## KTR1 (Alpha-1,2 mannosyltransferase KTR1) in Saccharomyces cerevisiae

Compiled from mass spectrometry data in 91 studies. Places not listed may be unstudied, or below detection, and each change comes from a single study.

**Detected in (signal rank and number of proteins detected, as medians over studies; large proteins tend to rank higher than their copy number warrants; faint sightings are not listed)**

- cultured cells; #870 of 3200 (77 studies, middle half 700 to 1100)
- colonies; #1300 of 2500 (1 study)

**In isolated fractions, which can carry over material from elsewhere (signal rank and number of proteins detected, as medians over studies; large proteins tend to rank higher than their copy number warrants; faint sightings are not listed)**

- cultured cells, carbonate-washed membranes; #97 of 2900 (1 study)
- cultured cells, ER membranes, Elo3 immunoisolation; #140 of 2100 (1 study)
- cultured cells, 12,000 g pellet; #270 of 3600 (1 study)
- cultured cells, 24,000 g pellet; #280 of 3400 (1 study)
- cultured cells, vacuolar membrane; #280 of 2600 (1 study)
- cultured cells, crude membranes; #350 of 3500 (1 study)
- cultured cells, insoluble fraction; #390 of 3000 (2 studies, 290 to 490)
- cultured cells, ER membranes, Rtn1 immunoisolation; #350 of 1600 (1 study)
- cultured cells, 78,000 g pellet; #460 of 2800 (1 study)
- cultured cells, 6,000 g pellet; #610 of 4000 (1 study)
- cultured cells, nucleus; #630 of 3400 (2 studies, 350 to 910)
- cultured cells, mitochondria; #600 of 2900 (2 studies, 460 to 750)
- cultured cells, vacuoles; #560 of 2100 (1 study)
- cultured cells, 1,000 g pellet; #860 of 3900 (1 study)
- cultured cells, 3,000 g pellet; #1000 of 3900 (1 study)

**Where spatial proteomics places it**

- Golgi apparatus; yeast cells
- golgi apparatus; yeast cells

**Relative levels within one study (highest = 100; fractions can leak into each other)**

- fractions of cultured cells: carbonate-washed membranes 100, ER membranes, Rtn1 immunoisolation 78, crude membranes 41, whole 13
- fractions of cultured cells: 12,000 g pellet 100, 24,000 g pellet 97, 6,000 g pellet 53, 78,000 g pellet 38, down to cytosol 4

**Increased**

- tunicamycin (4 h) vs untreated — wild-type Saccharomyces cerevisiae cells grown in SCD medium — 2.8x (n=4)
- tunicamycin (4 h) vs untreated, in rpn4 deletion cells — wild-type Saccharomyces cerevisiae cells grown in SCD medium — 1.9x (n=4)
- 12 °C vs 30 °C — Saccharomyces cerevisiae bioethanol strain Ethanol Red grown in anaerobic glucose-limited chemostats — 6x (n=3)
- PMR1 deletion vs wild type — Saccharomyces cerevisiae cells grown on synthetic minimal glucose medium for 24 h — 1.4x (n=3)
- 8 mM DTT (2 h) vs untreated — whole-cell homogenate of Saccharomyces cerevisiae (strain SSY122) cells grown in SCD medium — 2.6x (n=3)
- 2 ug/ml tunicamycin (3 h) vs untreated — whole-cell homogenate of Saccharomyces cerevisiae (strain SSY122) cells grown in SCD medium — 3.2x (n=3)
- vps1 deletion vs wild type — vacuoles isolated from Saccharomyces cerevisiae cells — 2.3x (n=3)

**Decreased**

- 42 °C for 30 min vs 25 °C — soluble fraction of Saccharomyces cerevisiae cultures — 3.2x (n=6)
- 46 °C for 10 min vs 25 °C — soluble fraction of Saccharomyces cerevisiae cultures — 3.9x (n=3)
- 46 °C for 30 min vs 25 °C — soluble fraction of Saccharomyces cerevisiae cultures — 4.5x (n=3)
- nitrogen limitation (C/N 30) vs carbon limitation — Saccharomyces cerevisiae chemostat cultures at dilution rate 0.2 per hour — 1.4x (n=2)
- nitrogen limitation (C/N 50) vs carbon limitation — Saccharomyces cerevisiae chemostat cultures at dilution rate 0.2 per hour — 1.5x (n=2)
- Zeocin vs untreated, in wild-type cells — chromatin fraction of alpha-factor G1-arrested Saccharomyces cerevisiae cells — 1.4x (n=3)
- 42 °C for 60 min vs 25 °C, Hsf1-depleted Msn2/4-deleted cells — Saccharomyces cerevisiae cells — 1.6x (n=3)
- spe1 deletion vs wild type, both under 6 h nitrogen starvation — Saccharomyces cerevisiae BY4741 yeast cells — 2.2x (n=4)
- atg13 deletion vs wild type, both under nitrogen starvation — Saccharomyces cerevisiae W303-derived yeast cells — 1.6x (n=3)
- desiccated and rehydrated soluble fraction vs total lysate — clarified lysate of Saccharomyces cerevisiae BY4742 cells from log-phase culture — 2.6x (n=3)
- 37 °C vs 23 °C in wild type — mitochondria isolated from Saccharomyces cerevisiae YPH499 cells — 1.6x (n=4)

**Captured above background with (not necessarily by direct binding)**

- His-Hsc82 pull-down vs untagged strain pull-down — cobalt-affinity pull-downs from UV-irradiated Saccharomyces cerevisiae W303 cells — quantified only in His-Hsc82 WT (n=3)
- ALFA-tagged Lcb1 pull-down vs untagged control pull-down — anti-ALFA pull-downs from Saccharomyces cerevisiae cells — 3x (n=3)
- ALFA-tagged Lcb1 lacking transmembrane helix 1 pull-down vs untagged control pull-down — anti-ALFA pull-downs from Saccharomyces cerevisiae cells — 2.3x (n=3)

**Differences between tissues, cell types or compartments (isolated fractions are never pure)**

- pellet vs supernatant fraction, unstressed — high-speed sedimentation fractions of cross-linked lysate of Saccharomyces cerevisiae cells expressing Myc-tagged Tpk3 — 1.7x lower (n=3)
- Elo3-isolated ER membranes vs whole cell lysate — Saccharomyces cerevisiae cells expressing Elo3 bait grown in SCD complete medium — 14x higher (n=3)
- Rtn1-isolated ER membranes vs whole cell lysate — Saccharomyces cerevisiae cells expressing Rtn1 bait grown in SCD complete medium — 15x higher (n=3)